**Chlamydomonas reinhardtii 2-hydroxy-3-oxopropionate reductase (CHLRE_06g278148v5)**

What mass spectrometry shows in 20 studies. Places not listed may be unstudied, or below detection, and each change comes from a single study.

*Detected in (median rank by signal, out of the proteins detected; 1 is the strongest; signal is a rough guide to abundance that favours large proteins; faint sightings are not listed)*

* cultured cells | #410 of 2600 (18 studies, middle half 380 to 610)

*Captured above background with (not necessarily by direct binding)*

* HA-tagged uL5 pull-down (chloramphenicol) vs untagged control pull-down — anti-HA pull-downs from Chlamydomonas reinhardtii cells — 9.4× (n=3)
* HA-tagged uS3 pull-down (chloramphenicol) vs wild-type untagged control pull-down — anti-HA pull-downs from Chlamydomonas reinhardtii cells — quantified only in uS3 chloramphenicol (n=3)
* uL5c-HA pull-down vs untagged control, both at 25 °C — anti-HA pull-downs of plastid ribosomes (uL5c-HA) from Chlamydomonas reinhardtii CC-1690 cells vs anti-HA pull-downs from Chlamydomonas reinhardtii CC-1690 cells without HA-tagged protein — 11× (n=3)
* uL5c-HA pull-down vs untagged control, both after 180 min at 40 °C — anti-HA pull-downs of plastid ribosomes (uL5c-HA) from Chlamydomonas reinhardtii CC-1690 cells vs anti-HA pull-downs from Chlamydomonas reinhardtii CC-1690 cells without HA-tagged protein — quantified only in L5-HA 180 min heat (n=3)